V5I497, ATP-citrate synthase, Ixodes ricinus

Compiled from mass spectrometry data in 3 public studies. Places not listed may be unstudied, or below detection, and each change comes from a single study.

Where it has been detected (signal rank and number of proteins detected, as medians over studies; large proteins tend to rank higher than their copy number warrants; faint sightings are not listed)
- midgut  #550 of 800 (1 study)

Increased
- two days of feeding vs unfed, in midgut of Ixodes ricinus nymphs: 19x (n=3)
- fully fed vs unfed, in midgut of Ixodes ricinus nymphs: 25x (n=3)
- 3 days of feeding vs unfed, in midgut of adult female Ixodes ricinus ticks: 15x (n=3)
- 5 days of feeding vs unfed, in midgut of adult female Ixodes ricinus ticks: 15x (n=3)

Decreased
- 6 days after detachment vs unfed, in midgut of adult female Ixodes ricinus ticks: 3x (n=3)